# Proteome response of antibody-producing CHO-K1 cells 24 h after a shift from 37 °C to 31 °C

Antibody-producing CHO-K1 cells in serum-free suspension culture were grown at 37 °C for two days. Some flasks were then moved to 31 °C while others stayed at 37 °C. Both sets were sampled at the same time, 24 h after the shift. Lowering culture temperature slows growth and is used industrially to prolong viability and improve product quality.

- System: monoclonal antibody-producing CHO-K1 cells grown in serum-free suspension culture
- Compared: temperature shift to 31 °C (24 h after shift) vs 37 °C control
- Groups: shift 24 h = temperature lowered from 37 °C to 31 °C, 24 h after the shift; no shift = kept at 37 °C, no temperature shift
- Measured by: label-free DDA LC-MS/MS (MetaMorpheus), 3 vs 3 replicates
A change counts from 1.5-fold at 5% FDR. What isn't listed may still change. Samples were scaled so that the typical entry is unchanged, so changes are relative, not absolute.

Of 4149 proteins tested, 19 were higher and 6 lower in “shift 24 h” than in “no shift”.

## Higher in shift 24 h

| Gene | Protein name | Fold change | Same direction in |
| --- | --- | --- | --- |
| I79_023513 | Phosphomannomutase | 2.4x | 3/3 |
| I79_024032 | Phosphomannomutase | 2.2x | 3/3 |
| Tmem59 | Transmembrane protein 59 | 2x | 3/3 |
| Far1 | Fatty acyl-CoA reductase | 2x | 3/3 |
| I79_023785 | FERM domain-containing protein 8 | 1.9x | 3/3 |
| I79_012278 | Putative RNA-binding protein 3 | 1.9x | 3/3 |
| I79_006990 | Nucleolar complex protein 3 homolog | 1.8x | 3/3 |
| I79_006826 | Pericentrin | 1.8x | 2/2 |
| I79_025102 | Inositol polyphosphate 1-phosphatase | 1.8x | 3/3 |
| H671_1g2048 | Induced myeloid leukemia cell differentiation protein Mcl-1-like | 1.7x | 3/3 |
| Lxn | Latexin | 1.7x | 3/3 |
| I79_021034 | V-type proton ATPase subunit S1 | 1.6x | 3/3 |
| I79_025189 | Protein NDRG1 | 1.6x | 3/3 |
| Srsf5 | Serine and arginine rich splicing factor 5 | 1.6x | 3/3 |
| Epha2 | receptor protein-tyrosine kinase | 1.6x | 3/3 |
| I79_022519 | glutathione transferase | 1.6x | 3/3 |
| LOC100762189 | Lanosterol 14-alpha demethylase | 1.5x | 3/3 |
| Ccdc86 | Coiled-coil domain-containing protein 86 | 1.5x | 3/3 |
| Ddx5 | Probable ATP-dependent RNA helicase DDX5 | 1.5x | 3/3 |

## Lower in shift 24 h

| Gene name | Protein | Fold change | Same direction in |
| --- | --- | --- | --- |
| Cetn3 | Centrin-3 | 2.3x | 2/2 |
| Eif4a2 | Eukaryotic initiation factor 4A-II | 2x | 3/3 |
| I79_017194 | Large ribosomal subunit protein eL20 | 1.9x | 3/3 |
| I79_022973 | Heat shock cognate 71 kDa protein | 1.7x | 3/3 |
| I79_024882 | non-specific serine/threonine protein kinase | 1.6x | 3/3 |
| I79_014532 | Sushi, von Willebrand factor type A, EGF and pentraxin domain-containing protein 1 | 1.5x | 3/3 |

Putative RNA-binding protein 3 (RBM3), a classic cold-inducible protein, rises about 1.9-fold, in keeping with the mild hypothermia. Two phosphomannomutase entries, which feed mannose into glycosylation, are among the largest increases. The anti-apoptotic Mcl-1 also goes up, while heat shock cognate 71 kDa protein is lower in the cooled cells.